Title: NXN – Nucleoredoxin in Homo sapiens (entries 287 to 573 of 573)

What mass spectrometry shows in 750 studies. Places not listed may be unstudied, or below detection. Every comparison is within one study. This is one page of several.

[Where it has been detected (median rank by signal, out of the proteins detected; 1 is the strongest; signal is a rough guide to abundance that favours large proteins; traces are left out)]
- oral squamous cell carcinoma  #2300 of 4600 (1 study)
- lung  #2900 of 7300 (4 studies, 2200 to 4200)
- H226 cells  #1900 of 3100 (1 study)
- U2OS cells  #2800 of 6600 (13 studies, middle half 1900 to 3300)
- LM2 cells  #2900 of 7400 (1 study)
- JHOC-5 cells  #2800 of 6900 (2 studies, 2300 to 3300)
- H441 cells  #3000 of 7700 (2 studies, 3000 to 3100)
- A549 cells  #2900 of 7100 (20 studies, middle half 2400 to 3400)
- LX-2 cells  #3000 of 7300 (2 studies, 1700 to 4200)
- A549-hACE2 cells  #2800 of 6700 (1 study)
- astrocytes (Homo sapiens with Severe acute respiratory syndrome coronavirus 2)  #2600 of 5600 (1 study)
- 92-1 cells  #1900 of 2900 (1 study)
- bone marrow stromal stem cells  #2100 of 3700 (1 study)
- A549 cells (Homo sapiens with Simian adenovirus Y25 with Severe acute respiratory syndrome coronavirus 2)  #2800 of 6400 (1 study)
- H4 neuroglioma cells  #2100 of 3500 (1 study)
- cartilage chondrocytes  #2000 of 3100 (1 study)
- astrocytes (Homo sapiens with Human immunodeficiency virus 1 with Severe acute respiratory syndrome coronavirus 2)  #2700 of 5600 (1 study)
- prostate  #2400 of 4700 (2 studies, 1600 to 3200)
- T47D cells  #2200 of 3700 (2 studies, 1400 to 2900)
- Caco-2 cells (Homo sapiens with Severe acute respiratory syndrome coronavirus 2)  #2600 of 5100 (4 studies, 1300 to 3300)
- kidney organoids  #2100 of 3500 (1 study)
- osteosarcoma cells  #3000 of 7100 (1 study)
- A549 cells (Homo sapiens with Influenza A virus)  #3400 of 8600 (3 studies, 2300 to 4300)
- fibroblasts (Homo sapiens with human cytomegalovirus)  #3000 of 6600 (1 study)
- iPSC-derived macrophages  #3500 of 9100 (1 study)
- HK-2 cells (Homo sapiens with Severe acute respiratory syndrome coronavirus 2)  #2400 of 4300 (1 study)
- exocrine pancreas  #2800 of 5800 (2 studies, 2500 to 3100)
- nasal epithelium ALI culture (Homo sapiens with Severe acute respiratory syndrome coronavirus 2)  #2400 of 4300 (1 study)
- pancreatic islets  #2800 of 5800 (2 studies, 2600 to 3100)
- HCT-15 cells  #2800 of 5900 (2 studies, 2600 to 3100)
- iPSC-derived dopaminergic neurons  #3500 of 8800 (1 study)
- urinary bladder  #2000 of 3100 (2 studies, 960 to 3100)
- diffuse intrinsic pontine glioma cells  #2400 of 4100 (1 study)
- KM12SM cells  #3000 of 6700 (1 study)
- SiHa cells (Homo sapiens with Human papillomavirus type 16)  #2300 of 3900 (1 study)
- OE33 cells  #2200 of 3700 (1 study)
- Calu-3 cells (Homo sapiens with Severe acute respiratory syndrome coronavirus 2)  #3200 of 7400 (1 study)
- osteoblasts  #3100 of 7100 (1 study)
- HFFF2 cells  #3100 of 6700 (1 study)
- MCF10A cells  #3000 of 6400 (6 studies, 1500 to 3500)
- nasal epithelium ALI culture  #2500 of 4300 (1 study)
- bone marrow mesenchymal progenitor cells  #2200 of 3500 (1 study)
- CHME3 cells  #2300 of 3800 (1 study)
- adipose-derived stem cells  #2100 of 3100 (1 study)
- induced hepatocytes  #2900 of 5900 (1 study)
- luminal progenitor cells  #2900 of 5800 (1 study)
- Huh7 cells (Homo sapiens with Severe acute respiratory syndrome coronavirus 2)  #3400 of 7600 (1 study)
- KGN cells  #2400 of 3800 (2 studies, 2200 to 2500)
- SUM159PT cells  #2900 of 5600 (4 studies, 1700 to 3300)
- HepG2 cells  #3100 of 6400 (18 studies, middle half 2200 to 3400)
- SKOV3-IP1 cells  #3100 of 6300 (1 study)
- HLE-B3 cells  #2600 of 4600 (1 study)
- Huh7 cells  #3400 of 7600 (5 studies, 2500 to 7500)
- LNCaP cells  #3300 of 7400 (2 studies, 2700 to 3900)
- pancreatic tumor  #3500 of 8200 (2 studies, 3500 to 3600)
- iPSC-derived microglia  #3200 of 6700 (2 studies, 2600 to 3800)
- HaCaT cells (Homo sapiens with Human alphaherpesvirus 1)  #3000 of 5800 (1 study)
- THP-1 cells  #3100 of 6200 (6 studies, 2400 to 3600)
- Calu-3 cells  #3400 of 7400 (1 study)
- breast  #3200 of 6600 (2 studies, 3000 to 3400)
- SW1990 cells  #3300 of 7000 (1 study)
- naive pluripotent stem cells  #2600 of 4300 (1 study)
- cultured adipocytes  #3100 of 6000 (1 study)
- myoblasts  #2300 of 3400 (1 study)
- RPTEC/TERT1 cells  #2500 of 4000 (1 study)
- skin tumor  #3200 of 6500 (1 study)
- NCI-H23 cells  #3100 of 6100 (2 studies, 2200 to 4000)
- testis  #3000 of 5700 (1 study)
- KYSE-270 cells  #3600 of 8300 (1 study)
- EGI-1 cells  #3000 of 5800 (1 study)
- lung tumor  #3300 of 6600 (3 studies, 2400 to 3300)
- C-28/I2 cells  #2500 of 3800 (1 study)
- prostate cancer organoids  #3400 of 7100 (1 study)
- occipital artery  #2700 of 4200 (1 study)
- OCI-AML3 cells  #3000 of 5200 (2 studies, 2500 to 3400)
- low-grade serous ovarian carcinoma cell lines  #3100 of 5500 (1 study)
- SH-SY5Y cells  #3600 of 7500 (10 studies, middle half 2800 to 3900)
- H1299 cells  #3600 of 7500 (2 studies, 3600 to 3700)
- HPAC cells  #3300 of 6100 (1 study)
- HPAF-II cells  #3000 of 4900 (1 study)
- jejunal mucosa  #3400 of 6400 (1 study)
- PC-3 cells  #3900 of 8300 (2 studies, 3500 to 4200)
- cultured cancer cells  #3900 of 8300 (1 study)
- tumor  #3400 of 6200 (1 study)
- GAMG cells  #3600 of 7000 (2 studies, 2900 to 4200)
- heart left ventricle  #3500 of 6800 (2 studies, 3100 to 3900)
- synovial fibroblasts  #3300 of 6000 (1 study)
- iPSC-derived cardioids  #2900 of 4600 (1 study)
- VCaP cells  #3400 of 6300 (2 studies, 2300 to 4500)
- Kasumi-1 cells  #2900 of 4500 (1 study)
- MFM223 and MDA-MB-231 cells  #3600 of 6900 (1 study)
- KBM-7 cells  #3800 of 7500 (1 study)
- Jurkat cells  #3800 of 7500 (7 studies, 2000 to 5300)
- glioma stem cells  #4100 of 8500 (2 studies, 3800 to 4300)
- U-937 cells  #3100 of 4800 (2 studies, 2500 to 3700)
- colorectal tumor  #4500 of 10000 (1 study)
- NALM-6 cells  #4100 of 8100 (1 study)
- prostate cancer cells  #4100 of 8400 (2 studies, 4000 to 4200)
- Ewing sarcoma xenograft tumors (Homo sapiens with Mus musculus)  #3400 of 5600 (1 study)
- CA1 region of hippocampus  #3300 of 5300 (1 study)
- left atrium  #3300 of 5300 (1 study)
- BT-474 cells  #3100 of 4800 (1 study)
- cervical squamous cell carcinoma cells  #3600 of 6300 (1 study)
- blastocyst  #3500 of 5800 (1 study)
- THP-1 cells (Homo sapiens with Semliki Forest virus)  #3200 of 4900 (1 study)
- microglia  #3900 of 7200 (1 study)
- colon organoids  #3400 of 5400 (2 studies, 2200 to 4600)
- KM12C cells  #3900 of 6800 (1 study)
- sperm  #3300 of 5000 (3 studies, 1500 to 4100)
- left ventricle  #3900 of 6700 (2 studies)
- gastric cancer cell lines  #4100 of 7500 (1 study)
- K029A cells  #3900 of 6600 (1 study)
- melanoma  #3800 of 6100 (2 studies, 3200 to 4400)
- DKFZ-BT66 cells  #3700 of 5700 (1 study)
- KM12L4a cells  #3700 of 5600 (1 study)
- MDA-MB-468 cells  #4600 of 8800 (2 studies, 4100 to 5100)
- Merkel cell carcinoma xenograft tumor (Homo sapiens with Mus musculus)  #5100 of 11000 (1 study)
- RC-K8 cells  #4400 of 7800 (1 study)
- KM12 cells  #4200 of 6700 (1 study)
- pancreatic cancer cells  #4100 of 6300 (1 study)
- pancreatic neuroendocrine neoplasm  #4300 of 7000 (1 study)
- MIA PaCa-2 cells  #4300 of 6900 (4 studies, 3900 to 5400)
- HT-1080 cells  #4800 of 8200 (1 study)
- renal proximal tubular epithelial cells  #4600 of 7500 (1 study)
- LNCaP AI cells  #4400 of 6700 (1 study)
- MM6 cells  #4100 of 5900 (1 study)
- renal proximal tubular epithelial cells (Homo sapiens with BK polyomavirus)  #4700 of 7500 (1 study)
- ARPE-19 cells  #4900 of 8300 (1 study)
- A375 cells  #5100 of 9000 (1 study)
- HFFF2 cells (Homo sapiens with Human betaherpesvirus 5)  #4500 of 6800 (1 study)
- MV4-11 cells  #5000 of 8400 (2 studies, 4900 to 5100)
- thoracic aorta  #4500 of 6800 (1 study)
- Huh7 cells (Homo sapiens with SARS coronavirus)  #4400 of 6500 (1 study)
- hippocampal graft (Homo sapiens with Mus musculus)  #4800 of 7600 (1 study)
- patient-derived tumoroids  #4500 of 6600 (1 study)
- MCF-7 cells  #4700 of 7100 (6 studies, 2200 to 5800)
- MCF7 and T47D cells  #5000 of 7400 (1 study)
- SU.86.86 cells  #5500 of 7900 (1 study)
- MAST109 cells  #5800 of 8700 (1 study)
- KCNR cells  #5800 of 8700 (1 study)
- LS180 cells  #6800 of 11000 (1 study)
- D283 Med cells  #6400 of 9600 (1 study)

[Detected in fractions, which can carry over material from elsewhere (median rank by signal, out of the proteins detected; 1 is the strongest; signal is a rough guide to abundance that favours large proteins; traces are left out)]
- fibroblasts, cytosol (Homo sapiens with Murine respirovirus)  #630 of 5900 (1 study)
- fibroblasts, cytosol  #670 of 6100 (1 study)
- naive pluripotent stem cells, chromatin  #860 of 5600 (1 study)
- HCT116 cells, cytoplasm  #700 of 2700 (1 study)
- BEAS-2B cells, cytoplasm  #970 of 3800 (1 study)
- foreskin fibroblasts, cytoplasm  #1200 of 5900 (1 study)
- MDA-MB-231 cells, cytosol  #1100 of 4200 (1 study)
- BLaER1 cells, chromatin  #1400 of 4800 (1 study)
- HEK293F cells, cytoplasm  #1600 of 5700 (1 study)
- IMR-90 cells, soluble fraction  #2000 of 7100 (1 study)

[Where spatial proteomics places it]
- cytosol  U2OS cells, Flp-In 293 cells, HFFF2 cells, HEK293 cells, SGBS preadipocytes, iNeurons, iPSC-CMs, CFBE41o- cells, A549 cells

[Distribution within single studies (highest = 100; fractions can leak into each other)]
- thyroid cancer cells 100, kidney cancer cell lines 88, esophagus cancer cell lines 69, liver cancer cell lines 57, down to autonomic ganglia cancer cell lines 12
- MDA-MB-157 cells 100, CAL-51 cells 88, HCC1143 cells 61, SUM149PT cells 55, down to HCC1419 cells 25
- HCC1599 cells 100, MDA-MB-231 cells 87, BT-549 cells 80, HCC2157 cells 80, down to MDA-MB-453 cells 30
- liver sinusoidal endothelial cells 100, hepatic stellate cells 71
- UT-7 cells 100, OCI-AML3 cells 22, U-937 cells 17, MM6 cells 12, down to PLB-985 cells 3
- SK-MEL-1 cells 100, SH-4 cells 34, RPMI-7951 cells 19, SK-MEL-3 cells 15, down to A375 cells 3
- KARPAS-45 cells 100, 380 cells 98, RCH-ACV cells 67, 697 cells 63, down to COG-LL-394h cells 5
- COR-L24 cells 100, KYSE-270 cells 36, SU.86.86 cells 11
- CAL-33 cells 100, HEK293T cells 39, Jurkat cells 23, SK-N-AS cells 9
- HCT116 cells 100, HEK293T cells 52, U2OS cells 32, RPE1 cells 28
- Hep3B cells 100, SNU-387 cells 86, PH5CH hepatocytes 72, SNU-182 cells 56, down to Huh7 cells 2
- NCI-H1975 cells 100, A431 cells 63, LPS141 cells 57, Jurkat cells 25, down to SK-MEL-147 cells 8
- PANC-1 cells 100, AsPC-1 cells 54, SW1990 cells 27, HPAC cells 26, down to MIA PaCa-2 cells 10
- Hep3B cells 100, SNU-387 cells 85, PH5CH cells 72, PH5CH-LTm cells 56, down to Huh7 cells 2
- NCI-H1975 cells culture medium 100, NCI-H23 cells culture medium 83, NCI-H1437 cells culture medium 15
- GIN8 cells membranes 100, GIN28 cells membranes 66, astrocytes membranes 52, GIN31 cells membranes 41
- KURAMOCHI cells 100, OVSAHO cells 41, NIH:OVCAR-3 cells 39, A2780 cells 35, down to JHOC-5 cells 22
- fractions of neural stem cells: cytosol 100, whole 93, nucleus 35
- NOMO-1 cells 100, K562 cells 74, MOLM-16 cells 20
- MDA-MB-231 cells 100, BT-549 cells 88, MCF10A cells 45

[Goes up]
- cisplatin vs dimethylformamide vehicle [human A549 lung carcinoma cells]: 1.7× (n=5)
- BT-549 triple-negative breast cancer cells vs non-tumorigenic MCF-10A cells [human BT-549 breast cancer cells vs human MCF-10A breast epithelial cells]: 2× (n=9)
- colorectal cancer vs adenoma [colorectal carcinoma tissue vs colorectal adenoma tissue]: 2.8× (n=30)
- 5 µM FRB44 vs untreated [patient-derived GNS166 glioma stem cells cultured as adherent neural stem cell cultures]: 1.5× (n=4)
- 5 µM FRB56 vs untreated [patient-derived GNS166 glioma stem cells cultured as adherent neural stem cell cultures]: 1.6× (n=4)
- gefitinib-resistant HCC827/GR vs parental HCC827 [human HCC827 lung adenocarcinoma cells]: 1.6× (n=3)
- HNF4A DNA-binding domain deletion vs wild type, at day 9 [hepatic progenitor cells (day 9 of differentiation) derived from human embryonic stem cells]: 1.8× (n=4)
- serum starvation (0.01% FBS, 1 day) vs complete medium [proliferative early-passage human IMR90 lung fibroblasts]: 1.6× (n=3)
- day 8 vs day 0 of neuronal differentiation [H9 human embryonic stem cells differentiating into induced neurons by NGN2 induction]: 1.4× (n=2)
- day 10 vs day 0 of neuronal differentiation [H9 human embryonic stem cells differentiating into induced neurons by NGN2 induction]: 1.6× (n=2)
- day 12 vs day 0 of neuronal differentiation [H9 human embryonic stem cells differentiating into induced neurons by NGN2 induction]: 1.7× (n=2)
- iPSC 201B7 vs parental dermal fibroblasts [human induced pluripotent stem cells 201B7 vs human dermal fibroblasts HDF1388 in culture]: 4.8× (n=3)
- day 3 of neuronal differentiation vs undifferentiated iPSCs [human KOLF2.1J iPSCs differentiated into neurons in culture]: 1.6× (n=5)
- day 3 vs day 0 of doxycycline-induced NGN3 differentiation [human NGN3-inducible iPSC-derived neurons (NGN3m line) differentiated in culture]: 2.6× (n=3)
- day 5 vs day 0 of doxycycline-induced NGN3 differentiation [human NGN3-inducible iPSC-derived neurons (NGN3m line) differentiated in culture]: 1.7× (n=3)
- day 4 of differentiation vs day 0 iPSCs [human Ff-I01 iPSCs differentiated into hepatocyte-like cells in 2D culture]: 2.2× (n=2)
- erdafitinib-resistant vs parental [human JMSU1 bladder cancer cells]: 3.4× (n=3)
- imatinib-resistant ImR vs parental K562, both drug-free [human K562 chronic myeloid leukemia cells and their imatinib-resistant derivative ImR]: 1.9× (n=4)
- day 34 vs day 22 of differentiation [kidney organoids differentiated from human induced pluripotent stem cells]: 2× (n=3)
- transformed M1B26 cells vs MCF10A cells [FACS-sorted green-labelled human M1B26 cells (transformed MCF10A derivative) vs FACS-sorted red-labelled human MCF10A breast epithelial cells]: 1.7× (n=5)
- palbociclib (7 days) vs DMSO, in serum-containing medium [human MDA-MB-231 breast cancer cells]: 2.1× (n=2)
- palbociclib (7 days) vs DMSO, serum-free medium for the last 24 h [human MDA-MB-231 breast cancer cells]: 2.1× (n=3)
- MDA-MB-231 triple-negative breast cancer cells vs non-tumorigenic MCF-10A cells [human MDA-MB-231 breast cancer cells vs human MCF-10A breast epithelial cells]: 2.2× (n=9)
- radioresistant vs parental (radiosensitive) [human MDA-MB-231 triple-negative breast cancer cells]: 1.8× (n=3)
- doxycycline-induced EWSR1-FLI1 knockdown vs untreated [human MHH-ES-1 Ewing sarcoma cells with doxycycline-inducible EWSR1-FLI1 shRNA]: 1.9× (n=3)
- EZH2 inhibitor vs DMSO [human OCI-Ly7 diffuse large B cell lymphoma cells]: 2.5× (n=4)
- radioresistant OE33R vs parental radiosensitive OE33P [human OE33 oesophageal adenocarcinoma cells]: 8.7× (n=4)
- 500 nM brequinar (7 days) vs DMSO [human PaTu-8902 pancreatic cancer cells]: 2.5× (n=3)
- 5 uM brequinar (7 days) vs DMSO [human PaTu-8902 pancreatic cancer cells]: 3.5× (n=3)
- long-term zinc treatment vs untreated [human PC-3 prostate cancer cells]: 2.6× (n=3)
- STAU1 knockdown vs control [human RD embryonal rhabdomyosarcoma cells]: 2.4× (n=3)
- day 3 vs day 0 of neuronal induction, 2D culture [human ReNcell neural stem cells differentiated into neurons]: 2.4× (n=2)
- day 8 vs day 0 of neuronal induction, 2D culture [human ReNcell neural stem cells differentiated into neurons]: 3× (n=2)
- day 18 vs day 0 of neuronal induction, 2D culture [human ReNcell neural stem cells differentiated into neurons]: 2.9× (n=2)
- day 3 vs day 0 of neuronal induction, 3D culture [human ReNcell neural stem cells differentiated into neurons]: 2.2× (n=2); this study has 2 more such comparisons
- palbociclib alone (enlarged) vs palbociclib plus Torin1 for 6 days [human RPE1 cells arrested in G1 with palbociclib]: 1.4× (n=3)
- synovial sarcoma vs undifferentiated pleomorphic sarcoma [formalin-fixed paraffin-embedded soft tissue sarcoma tumours from patients]: 1.9× (n=8)
- 8 days vs 0 min of differentiation [human pluripotent stem cells differentiating into cerebral organoids]: 1.3× (n=4)
- SW620 vs SW480 cells [human SW620 colorectal adenocarcinoma cells vs human SW480 colorectal adenocarcinoma cells]: 1.5× (n=3)
- semantic dementia vs non-demented controls [laser-microdissected grey matter of temporal cortex from human post-mortem brain]: 1.6× (n=22)
- stage T1 grade 2-3 vs stage Ta grade 1 tumours [urothelial bladder cancer tissue from patients]: 8.9× (n=6)
- stage T2-T3 grade 3 vs stage Ta grade 1 tumours [urothelial bladder cancer tissue from patients]: 9× (n=6)

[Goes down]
- 22Rv1 prostate cancer cells vs benign RWPE-1 cells, both in MEM [human 22Rv1 prostate cancer cells vs human RWPE-1 benign prostate epithelial cells]: quantified only in RWPE-1 MEM (n=3)
- hESC-macrophage engraftment vs no macrophages, day 14 [engineered cardiac microtissues from human embryonic stem cell-derived cardiomyocytes and fibroblasts]: 1.5× (n=9)
- differentiated cells vs stem cells [differentiated epithelial cells of human colon organoids grown in vitro vs stem cells of human colon organoids grown in vitro]: 2× (n=3)
- everolimus vs DMSO [CT5-3hTERT cancer-associated fibroblast spheroids]: 2× (n=3)
- omipalisib vs DMSO [CT5-3hTERT cancer-associated fibroblast spheroids]: 2.2× (n=3)
- covalent PIN1 inhibitor CL41 vs DMSO [cultured human cells]: 1.3× (n=2)
- 30 days of differentiation vs undifferentiated stem cells [human neocortex-derived neuroepithelial stem cell cultures]: 2.3× (n=3)
- 60 days of differentiation vs undifferentiated stem cells [human neocortex-derived neuroepithelial stem cell cultures]: 2.6× (n=3)
- 90 days of differentiation vs undifferentiated stem cells [human neocortex-derived neuroepithelial stem cell cultures]: 2.5× (n=3)
- 120 days of differentiation vs undifferentiated stem cells [human neocortex-derived neuroepithelial stem cell cultures]: 2.4× (n=2)
- rosiglitazone vs solvent control [adipocytes differentiated in culture from stromal vascular fraction cells of human subcutaneous adipose tissue]: 2.6× (n=7)
- neoplastic parenchyma vs histologically healthy acinar parenchyma [microdissected parenchymal regions of pancreas from pancreatic ductal adenocarcinoma patients]: 2.3× (n=9)
- BRG1 knockout after 8 months vs early time point [human HCT116 colorectal cancer cells]: 1.4× (n=2)
- MRPS27 knockout vs wild type [human HEK293 cells]: 1.7× (n=4)
- MRPS31 knockout vs wild type [human HEK293 cells]: 1.9× (n=4)
- ATP5MG-tFT expression vs no fusion protein [human HEK293 Flp-In T-REx cells]: quantified only in no fusion (n=4)
- ATP5MG-tFT vs ILE-Deg-tFT expression [human HEK293 Flp-In T-REx cells]: quantified only in ILE-Deg-tFT (n=4)
- NDUFB10 knockout vs wild type [human HEK293T cells]: 1.6× (n=3)
- HCMV infection (48 h) vs mock, in wild-type cells [human HFF-1 foreskin fibroblasts]: 1.8× (n=4)
- HCMV infection (72 h) vs mock, in wild-type cells [human HFF-1 foreskin fibroblasts]: 2.3× (n=4)
- HCMV infection (72 h) vs mock, in ZAP knockout cells [human HFF-1 foreskin fibroblasts]: 2.2× (n=4)
- narciclasine (24 h) vs DMSO [human HMC3 microglial cells]: 1.6× (n=3)
- Torin2 (24 h) vs DMSO [human HMC3 microglial cells]: 1.8× (n=3)
- day 14 of neuronal differentiation vs undifferentiated iPSCs [human KOLF2.1J iPSCs differentiated into neurons in culture]: 1.7× (n=5)
- day 21 of neuronal differentiation vs undifferentiated iPSCs [human KOLF2.1J iPSCs differentiated into neurons in culture]: 1.7× (n=5)
- day 28 of neuronal differentiation vs undifferentiated iPSCs [human KOLF2.1J iPSCs differentiated into neurons in culture]: 1.6× (n=5)
- day 13 of differentiation vs day 0 iPSCs [human Ff-I01 iPSCs differentiated into hepatocyte-like cells in 2D culture]: 1.6× (n=3)
- day 17 of differentiation vs day 0 iPSCs [human Ff-I01 iPSCs differentiated into hepatocyte-like cells in 2D culture]: 2.2× (n=2)
- day 21 of differentiation vs day 0 iPSCs [human Ff-I01 iPSCs differentiated into hepatocyte-like cells in 2D culture]: 1.7× (n=3)
- basal-out suspension culture vs Matrigel culture, both in differentiation medium for 6 days [human jejunal enteroids derived from adult stem cells]: 3.9× (n=4)
- apical-out suspension culture vs Matrigel culture, both in differentiation medium for 6 days [human jejunal enteroids derived from adult stem cells]: 3.1× (n=4)
- chronic BRAF-inhibitor resistant vs parental, both DMSO-treated [human K029A melanoma cells]: 17× (n=3)
- 50 µM forskolin (24 h) vs ethanol solvent control [human KGN granulosa tumor cells]: 1.5× (n=3)
- PUM2 siRNA vs non-targeting siRNA [human KGN granulosa tumor cells]: 1.7× (n=3)
- LNCaP prostate cancer cells vs benign RWPE-1 cells, both in MEM [human LNCaP prostate cancer cells vs human RWPE-1 benign prostate epithelial cells]: 4.6× (n=3)
- TGF-β1 (10 days) vs untreated [human MCF10A cells]: 1.3× (n=2)
- TR-57 (150 nM, 48 h) vs DMSO vehicle [human MDA-MB-231 triple-negative breast cancer cells]: 1.6× (n=11)
- differentiation medium vs proliferation medium [immortalized human skeletal muscle cells (7304.1 line) in differentiation medium vs immortalized human skeletal muscle cells (7304.1 line) in proliferation medium]: 2× (n=3)
- day 59 duct-like organoids vs day 13 pancreatic progenitors [pancreatic cells differentiated in vitro from human embryonic stem cell line HUES8]: 1.4× (n=3)
- PC3 prostate cancer cells vs benign RWPE-1 cells, both in MEM [human PC3 prostate cancer cells vs human RWPE-1 benign prostate epithelial cells]: 3.9× (n=3)
- rosiglitazone vs DMSO (8 days) [in vitro differentiated human SGBS adipocytes]: 1.8× (n=3)
- 500 nM decitabine vs untreated [human SKOV3-IP1 ovarian cancer cells]: 2.3× (n=3)
- oxaliplatin vs untreated, both with OGT knockdown [human SW620 colorectal cancer cells]: 4.3× (n=3)
- 32 °C vs 37 °C in CPSF6 knockdown cells [human U-2 OS osteosarcoma cells]: 1.8× (n=4)
- TBXT-inhibiting DARPin D4 vs control DARPin E3_5, both with non-targeting sgRNA [human UM-Chor1 chordoma cells expressing Cas9]: 1.7× (n=3)
- TBXT-inhibiting DARPin D4 vs control DARPin E3_5, both with IGFBP3 knockout [human UM-Chor1 chordoma cells expressing Cas9]: 1.5× (n=3)
- etoposide-resistant WERI-ETOR vs parental WERI-RB1 [human WERI-RB1 retinoblastoma cells]: 1.6× (n=5)

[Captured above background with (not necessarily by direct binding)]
- FLAG-AK2 pull-down vs empty vector pull-down, both SDA crosslinked in cells [anti-FLAG pull-downs from human 293 cells transfected with FLAG-AK2 vs anti-FLAG pull-downs from human 293 cells transfected with empty vector]: 2.6× (n=3)

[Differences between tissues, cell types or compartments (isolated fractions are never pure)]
- cortical plate vs ventricular zone [microdissected layers of human developing neocortex]: 2.4× lower (n=4, technical repeats)
- fibroblasts vs iPSCs [Homo sapiens]: 1.6× higher (n=3)
- foreskin fibroblasts vs H9 embryonic stem cells [Homo sapiens]: 1.4× higher (n=3)
- nuclear vs cytoplasmic fraction, mock-infected [Homo sapiens foreskin fibroblasts]: 4.7× lower (n=3)
- immortalized HCMEC/D3 cells vs primary HBMVEC [Homo sapiens]: 2.6× higher (n=3)
- HCT116 vs HCT15 cells, both with BSA vehicle [Homo sapiens]: 3.5× higher (n=6)
- nuclear fraction vs cytoplasmic fraction [Homo sapiens HEK293F cells]: 4.4× lower (n=4)
- hepatic stellate cells vs hepatocytes [Homo sapiens]: quantified only in Stellate cells (n=3)
- HepG2 cells vs PH5CH hepatocytes [Homo sapiens]: 1.9× lower (n=3)
- HLE cells vs PH5CH hepatocytes [Homo sapiens]: 1.9× lower (n=3)
- hiPS cells vs HEK293 cells, both carrying inducible KRAB-dCas9 [Homo sapiens]: 3.3× higher (n=3)
- neurites vs somata, wild-type ZNF804A [Homo sapiens iPSC-derived cortical neurons]: 1.9× higher (n=5)
- KURAMOCHI vs OVSAHO cells [Homo sapiens]: 2.4× higher (n=6)
- KURAMOCHI vs NIHOVCAR3 cells [Homo sapiens]: 2.6× higher (n=6)
- KURAMOCHI vs CAOV3 cells [Homo sapiens]: 3.3× higher (n=6)
- CD44-negative GLAST-negative oligodendrocyte-like cells vs CD44-positive GLAST-positive astrocyte-like cells [sorted cells of the IDH1-mutant astrocytoma-derived line LGG275 after growth factor withdrawal]: 1.8× lower (n=3)
- MoVes vs small EVs [extracellular vesicles from human MDA-MB-231 breast cancer cells]: 1.7× higher (n=3)
- nucleus vs whole cell input [human neural stem cells]: 2.6× lower (n=4)
- nucleus vs cytosol [human neural stem cells]: 2.9× lower (n=4)
- hSYN1::dTomato+ neurons vs SOX2::EGFP+ progenitors at day 40 [Homo sapiens]: 1.5× lower (n=3)
- hSYN1::dTomato+ neurons vs SOX2::EGFP+ progenitors at day 60 [Homo sapiens]: 1.3× lower (n=3)
- stroma vs tumor epithelium [Homo sapiens]: 3× higher (n=15)
- RKO cells vs iPSCs [Homo sapiens]: 5.1× lower (n=3)
- fibroblast-like synoviocytes vs mesenchymal stromal cells [Homo sapiens]: 7.1× lower (n=5)